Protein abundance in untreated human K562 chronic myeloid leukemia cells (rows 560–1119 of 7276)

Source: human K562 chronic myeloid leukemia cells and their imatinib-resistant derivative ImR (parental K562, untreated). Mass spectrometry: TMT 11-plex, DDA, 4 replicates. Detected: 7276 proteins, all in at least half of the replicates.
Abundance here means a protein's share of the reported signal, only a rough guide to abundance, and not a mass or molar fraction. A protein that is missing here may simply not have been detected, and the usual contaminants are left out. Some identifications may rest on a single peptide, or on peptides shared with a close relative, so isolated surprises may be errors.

560. AHSA1: 0.037%
561. CTSD: 0.037%
562. PSMC1: 0.036%
563. SUPT16H: 0.036%
564. BCLAF1: 0.036%
565. CBX3: 0.036%
566. EIF4G2: 0.036%
567. UQCRFS1: 0.036%
568. MRTO4: 0.036%
569. CAND1: 0.036%
570. KARS1: 0.036%
571. NUDCD1: 0.036%
572. MSH2: 0.036%
573. VRK1: 0.036%
574. PRPF8: 0.035%
575. BUB3: 0.035%
576. HDAC6: 0.035%
577. RAB11B: 0.035%
578. MAT2A: 0.035%
579. TCOF1: 0.035%
580. GNPDA1: 0.035%
581. NOP56: 0.035%
582. GOT2: 0.035%
583. DDX18: 0.035%
584. PHB2: 0.035%
585. DKC1: 0.035%
586. ALDH1A1: 0.034%
587. QARS1: 0.034%
588. EIF2S1: 0.034%
589. FARSB: 0.034%
590. RPN2: 0.034%
591. PSMC6: 0.034%
592. SSR1: 0.034%
593. HP1BP3: 0.034%
594. EIF3J: 0.034%
595. DLAT: 0.034%
596. STAT5A: 0.034%
597. RCC1: 0.034%
598. NPEPPS: 0.034%
599. PPM1G: 0.034%
600. NSUN2: 0.034%
601. NAP1L4: 0.034%
602. COPB2: 0.034%
603. ABCE1: 0.034%
604. NME2: 0.033%
605. TMED10: 0.033%
606. LUC7L3: 0.033%
607. MTA2: 0.033%
608. DHX16: 0.033%
609. SEPTIN7: 0.033%
610. GORASP2: 0.033%
611. CNDP2: 0.033%
612. PAGE5: 0.033%
613. EBNA1BP2: 0.033%
614. MAPK1: 0.033%
615. SDF2L1: 0.033%
616. UAP1: 0.033%
617. RPL37A: 0.033%
618. ACADM: 0.033%
619. GCC1: 0.032%
620. EPM2AIP1: 0.032%
621. RNH1: 0.032%
622. RPL36A: 0.032%
623. TXNL1: 0.032%
624. ALDH9A1: 0.032%
625. ZC3H15: 0.032%
626. DNAJB11: 0.032%
627. PALS2: 0.032%
628. PRDX4: 0.032%
629. ARF1: 0.032%
630. AIMP1: 0.032%
631. THRAP3: 0.032%
632. PLIN3: 0.032%
633. IQGAP1: 0.032%
634. LRRC47: 0.032%
635. EIF3L: 0.032%
636. RPL34: 0.032%
637. ADSS2: 0.032%
638. SRP68: 0.031%
639. DHX15: 0.031%
640. NUP214: 0.031%
641. GOT1: 0.031%
642. FHL3: 0.031%
643. GSR: 0.031%
644. DYNC1H1: 0.031%
645. PKLR: 0.031%
646. CD63: 0.031%
647. DDX46: 0.031%
648. CORO1A: 0.031%
649. MTA1: 0.031%
650. GNB1: 0.031%
651. NOC4L: 0.031%
652. DNAJC9: 0.031%
653. OAT: 0.031%
654. PSMB4: 0.03%
655. SRSF10: 0.03%
656. CTTN: 0.03%
657. TXNRD1: 0.03%
658. PNN: 0.03%
659. VCPIP1: 0.03%
660. CAMSAP1: 0.03%
661. EWSR1: 0.03%
662. PSMA5: 0.03%
663. YWHAG: 0.03%
664. HMGCS1: 0.029%
665. AP2M1: 0.029%
666. RRM1: 0.029%
667. ETFB: 0.029%
668. FKBP4: 0.029%
669. SMARCA5: 0.029%
670. FAH: 0.029%
671. MT-CO2: 0.029%
672. RPS12: 0.029%
673. EIF5B: 0.029%
674. PDLIM1: 0.029%
675. EIF3H: 0.029%
676. DNAJB12: 0.029%
677. ARPC2: 0.029%
678. DYNC1I2: 0.029%
679. UPF1: 0.029%
680. RECQL5: 0.029%
681. GPATCH4: 0.029%
682. PFKL: 0.029%
683. CCAR2: 0.029%
684. RPL7: 0.029%
685. FARSA: 0.029%
686. STRAP: 0.028%
687. PLCG1: 0.028%
688. SBDS: 0.028%
689. HBS1L: 0.028%
690. TMED2: 0.028%
691. KIF5B: 0.028%
692. RRP1: 0.028%
693. DNAJA2: 0.028%
694. UBE2M: 0.028%
695. H2AZ1: 0.028%
696. SRSF9: 0.028%
697. FAM136A: 0.028%
698. CYB5R3: 0.028%
699. SMS: 0.028%
700. ARHGEF2: 0.028%
701. RNPEP: 0.028%
702. ACTL6A: 0.028%
703. HSDL2: 0.028%
704. SMAP: 0.027%
705. ARPC1B: 0.027%
706. ACAA2: 0.027%
707. UBAP2L: 0.027%
708. NT5C2: 0.027%
709. NAT10: 0.027%
710. COPB1: 0.027%
711. MYH10: 0.027%
712. GALM: 0.027%
713. SNX6: 0.027%
714. SF3A1: 0.027%
715. SMC3: 0.027%
716. TCEA1: 0.027%
717. E2F4: 0.027%
718. HSPH1: 0.027%
719. NCSTN: 0.027%
720. PIR: 0.027%
721. UNC13D: 0.027%
722. PSMD4: 0.027%
723. ELOB: 0.027%
724. CTPS1: 0.027%
725. SRM: 0.027%
726. MTHFD2: 0.027%
727. SOD2: 0.026%
728. GCN1: 0.026%
729. TIMM44: 0.026%
730. RPL32: 0.026%
731. CARHSP1: 0.026%
732. RTCB: 0.026%
733. NMD3: 0.026%
734. HELLS: 0.026%
735. FKBP5: 0.026%
736. GLUD1: 0.026%
737. TMED9: 0.026%
738. CNN2: 0.026%
739. MTREX: 0.026%
740. KIF2C: 0.026%
741. PCMT1: 0.026%
742. CYB5R1: 0.026%
743. TSN: 0.026%
744. LONP1: 0.026%
745. USP5: 0.026%
746. TXNDC17: 0.026%
747. NUP93: 0.026%
748. MTCH2: 0.026%
749. FAU: 0.026%
750. MARCKSL1: 0.026%
751. ZRANB2: 0.026%
752. DDX39A: 0.026%
753. RPS28: 0.026%
754. BTF3L4: 0.026%
755. RPA1: 0.026%
756. SF3A2: 0.026%
757. ATP5F1C: 0.026%
758. UBE2L3: 0.026%
759. NIBAN1: 0.025%
760. PHF5A: 0.025%
761. HNRNPUL1: 0.025%
762. UBR2: 0.025%
763. TUBA1C: 0.025%
764. DHFR: 0.025%
765. ACTR3: 0.025%
766. RAB7A: 0.025%
767. UBAC1: 0.025%
768. UBTF: 0.025%
769. CD59: 0.025%
770. CBX5: 0.025%
771. SDAD1: 0.025%
772. SMCHD1: 0.025%
773. CYRIB: 0.025%
774. TNPO1: 0.025%
775. SLC25A13: 0.025%
776. PPM1F: 0.025%
777. TNPO3: 0.025%
778. ERP44: 0.025%
779. PUF60: 0.025%
780. TFG: 0.025%
781. CRYZ: 0.025%
782. NDC80: 0.025%
783. IPO4: 0.025%
784. PRPF40A: 0.025%
785. SACM1L: 0.025%
786. ADRM1: 0.025%
787. SORT1: 0.024%
788. ASH2L: 0.024%
789. SKP1: 0.024%
790. CAPG: 0.024%
791. RBM4: 0.024%
792. CIAPIN1: 0.024%
793. VPS35: 0.024%
794. CCDC86: 0.024%
795. BCAT1: 0.024%
796. UBE2V1: 0.024%
797. CLIP1: 0.024%
798. SLC16A1: 0.024%
799. TMEM214: 0.024%
800. PFAS: 0.024%
801. ACSM3: 0.024%
802. OPA1: 0.024%
803. SEC24C: 0.024%
804. CTSZ: 0.024%
805. ABCF1: 0.024%
806. DNAJC5: 0.024%
807. GAK: 0.024%
808. MYBBP1A: 0.024%
809. NOP58: 0.024%
810. MSH6: 0.024%
811. POR: 0.024%
812. DPP3: 0.024%
813. SERPINB1: 0.024%
814. AP2B1: 0.024%
815. HSD17B4: 0.024%
816. YWHAZ: 0.024%
817. FXR1: 0.024%
818. PSMC5: 0.024%
819. CUL1: 0.024%
820. SEC11A: 0.023%
821. SBNO1: 0.023%
822. NKRF: 0.023%
823. CPSF7: 0.023%
824. CTSC: 0.023%
825. WDR77: 0.023%
826. SLC3A2: 0.023%
827. ATP6V1B2: 0.023%
828. BMI1: 0.023%
829. SRRM1: 0.023%
830. ARFGAP2: 0.023%
831. SEC31A: 0.023%
832. GTPBP4: 0.023%
833. CCAR1: 0.023%
834. ZNF207: 0.023%
835. RANBP2: 0.023%
836. USP17L3: 0.023%
837. WDR43: 0.023%
838. PNP: 0.023%
839. PDE3B: 0.023%
840. CKAP5: 0.023%
841. RRS1: 0.023%
842. UBR4: 0.023%
843. PTTG1IP: 0.023%
844. PGM2: 0.023%
845. RPS13: 0.023%
846. M6PR: 0.023%
847. EIF2A: 0.022%
848. RPL37: 0.022%
849. PSAP: 0.022%
850. ZYX: 0.022%
851. ATXN2L: 0.022%
852. LSM8: 0.022%
853. PSMA2: 0.022%
854. FDXR: 0.022%
855. COTL1: 0.022%
856. AP2A1: 0.022%
857. BAG6: 0.022%
858. XPO5: 0.022%
859. SEC61A1: 0.022%
860. SRSF5: 0.022%
861. NSFL1C: 0.022%
862. PDHA1: 0.022%
863. PRDX5: 0.022%
864. DNAJB1: 0.022%
865. SF3A3: 0.022%
866. TRMT2A: 0.022%
867. PPID: 0.022%
868. BLMH: 0.022%
869. CHORDC1: 0.022%
870. C9orf78: 0.022%
871. VAT1: 0.022%
872. CLTA: 0.022%
873. SPTA1: 0.022%
874. EPS15: 0.022%
875. SNRPD3: 0.022%
876. SORD: 0.022%
877. PSAT1: 0.022%
878. RHEB: 0.021%
879. TPP1: 0.021%
880. SLC2A1: 0.021%
881. NMT1: 0.021%
882. ECH1: 0.021%
883. IGF2R: 0.021%
884. ALDH18A1: 0.021%
885. RPS5: 0.021%
886. TIA1: 0.021%
887. CA1: 0.021%
888. HMBS: 0.021%
889. DST: 0.021%
890. PSPC1: 0.021%
891. POLD1: 0.021%
892. ADAMTS3: 0.021%
893. ITGA5: 0.021%
894. RTN4: 0.021%
895. HCFC1: 0.021%
896. CHCHD3: 0.021%
897. MGST3: 0.021%
898. FLOT2: 0.021%
899. ATP5F1D: 0.021%
900. GNB2: 0.021%
901. CPSF6: 0.021%
902. NOL11: 0.021%
903. ACTN1: 0.021%
904. AGK: 0.021%
905. RAB14: 0.021%
906. ACOT7: 0.021%
907. TECR: 0.021%
908. NDUFS7: 0.021%
909. TMOD2: 0.021%
910. UBR5: 0.021%
911. DNM2: 0.021%
912. DENR: 0.021%
913. APEH: 0.021%
914. EIF2B4: 0.021%
915. NCAPH: 0.021%
916. ACTG1: 0.021%
917. CORO1B: 0.021%
918. NUP62: 0.021%
919. RRBP1: 0.021%
920. HDAC2: 0.021%
921. NOMO1: 0.021%
922. GNAI3: 0.02%
923. HADH: 0.02%
924. DBNL: 0.02%
925. SEPTIN11: 0.02%
926. RO60: 0.02%
927. TBCE: 0.02%
928. HNRNPCL1: 0.02%
929. SH3BGRL: 0.02%
930. DDX19A: 0.02%
931. FKBP3: 0.02%
932. PRKCB: 0.02%
933. PRPF6: 0.02%
934. SEC23B: 0.02%
935. PSMG1: 0.02%
936. GALK1: 0.02%
937. TOP2B: 0.02%
938. PNO1: 0.02%
939. OSBP: 0.02%
940. ECPAS: 0.02%
941. SF1: 0.02%
942. SMARCC1: 0.02%
943. TCERG1: 0.02%
944. CDV3: 0.02%
945. ELOC: 0.02%
946. PGGT1B: 0.02%
947. HSP90AB4P: 0.02%
948. ZC3H18: 0.02%
949. HK1: 0.02%
950. RPS15: 0.02%
951. POP1: 0.02%
952. PAFAH1B3: 0.02%
953. SPCS2: 0.02%
954. TYMS: 0.02%
955. CHD4: 0.02%
956. ITGB1: 0.02%
957. TFR2: 0.02%
958. IMP4: 0.02%
959. HNRNPH2: 0.02%
960. XPO7: 0.02%
961. METAP2: 0.02%
962. SRSF11: 0.02%
963. WDR12: 0.02%
964. COPG2: 0.02%
965. SNX5: 0.019%
966. KPNA4: 0.019%
967. H3-7: 0.019%
968. FABP5: 0.019%
969. C3: 0.019%
970. SUCLG1: 0.019%
971. IGF2BP3: 0.019%
972. BRIX1: 0.019%
973. STXBP2: 0.019%
974. YWHAE: 0.019%
975. PSIP1: 0.019%
976. MACF1: 0.019%
977. TUBA1A: 0.019%
978. NUP205: 0.019%
979. SRRM2: 0.019%
980. PDXK: 0.019%
981. ARL8A: 0.019%
982. TERF2IP: 0.019%
983. TSC22D4: 0.019%
984. SHC1: 0.019%
985. NDUFA12: 0.019%
986. SEPTIN9: 0.019%
987. THUMPD1: 0.019%
988. PLRG1: 0.019%
989. ANP32E: 0.019%
990. ALDH1A2: 0.019%
991. UCHL5: 0.019%
992. EHD1: 0.019%
993. OCIAD1: 0.019%
994. NIFK: 0.019%
995. GLG1: 0.019%
996. POLR1A: 0.019%
997. DDX6: 0.019%
998. DHX30: 0.019%
999. VAPB: 0.019%
1000. MYL12B: 0.019%
1001. CDK11B: 0.019%
1002. NDUFS1: 0.019%
1003. SPTBN1: 0.019%
1004. RAC1: 0.019%
1005. USP7: 0.019%
1006. TOR1AIP1: 0.019%
1007. PPIH: 0.019%
1008. API5: 0.019%
1009. PSMC4: 0.019%
1010. SEC63: 0.019%
1011. SEC13: 0.018%
1012. CACNG6: 0.018%
1013. DARS2: 0.018%
1014. COX4I1: 0.018%
1015. TES: 0.018%
1016. GGCT: 0.018%
1017. CPNE1: 0.018%
1018. ATP5IF1: 0.018%
1019. HSPA14: 0.018%
1020. HK2: 0.018%
1021. GTF3C1: 0.018%
1022. TIMM50: 0.018%
1023. ATP1B3: 0.018%
1024. FARP2: 0.018%
1025. ACY1: 0.018%
1026. SMC1A: 0.018%
1027. DNAJC7: 0.018%
1028. DNAJC2: 0.018%
1029. MAPRE2: 0.018%
1030. MKI67: 0.018%
1031. TBCB: 0.018%
1032. PTPN1: 0.018%
1033. HTATSF1: 0.018%
1034. FLNB: 0.018%
1035. METTL16: 0.018%
1036. LIMS1: 0.018%
1037. FKBP7: 0.018%
1038. IPO9: 0.018%
1039. SNRPD2: 0.018%
1040. DIS3: 0.018%
1041. TOMM40: 0.018%
1042. SEH1L: 0.018%
1043. RBM25: 0.018%
1044. DDX23: 0.018%
1045. RAB3GAP2: 0.018%
1046. PGAM1: 0.018%
1047. PITHD1: 0.018%
1048. CCDC47: 0.018%
1049. PAK2: 0.018%
1050. SELENBP1: 0.018%
1051. VPS26A: 0.018%
1052. ASF1A: 0.018%
1053. ANXA5: 0.018%
1054. RAD50: 0.018%
1055. CUL4B: 0.018%
1056. CPSF2: 0.018%
1057. TAB1: 0.018%
1058. PWP1: 0.018%
1059. FAF1: 0.018%
1060. SAMSN1: 0.018%
1061. UBA6: 0.018%
1062. SUMO3: 0.018%
1063. SNX1: 0.018%
1064. NANS: 0.018%
1065. SLC38A5: 0.018%
1066. SDHB: 0.018%
1067. SDE2: 0.018%
1068. MTR: 0.017%
1069. UFD1: 0.017%
1070. FHOD1: 0.017%
1071. SRP72: 0.017%
1072. NAA10: 0.017%
1073. SSR3: 0.017%
1074. RFC5: 0.017%
1075. PCNP: 0.017%
1076. HEATR1: 0.017%
1077. RHOG: 0.017%
1078. NSF: 0.017%
1079. PPAT: 0.017%
1080. CAST: 0.017%
1081. NCAPG: 0.017%
1082. AP3B1: 0.017%
1083. STT3A: 0.017%
1084. MAP2K2: 0.017%
1085. SLC27A2: 0.017%
1086. COPS2: 0.017%
1087. EDC4: 0.017%
1088. CAPN2: 0.017%
1089. UGP2: 0.017%
1090. FKBP8: 0.017%
1091. USP39: 0.017%
1092. MAGEC1: 0.017%
1093. SEPTIN2: 0.017%
1094. WDR82: 0.017%
1095. CTNND1: 0.017%
1096. RDX: 0.017%
1097. PSMC3: 0.017%
1098. NCLN: 0.017%
1099. FUBP3: 0.017%
1100. DNMT1: 0.017%
1101. AFG3L2: 0.017%
1102. UBE3C: 0.017%
1103. NCAPD2: 0.017%
1104. CORO2A: 0.017%
1105. QPRT: 0.017%
1106. PPME1: 0.017%
1107. HEMGN: 0.017%
1108. OSGEP: 0.017%
1109. YTHDF2: 0.017%
1110. GFPT1: 0.017%
1111. CDC5L: 0.017%
1112. HEXA: 0.017%
1113. CAPZA2: 0.017%
1114. TRIM25: 0.017%
1115. EIF2B1: 0.017%
1116. EXOC1: 0.017%
1117. GLOD4: 0.017%
1118. NAE1: 0.017%
1119. ECHS1: 0.017%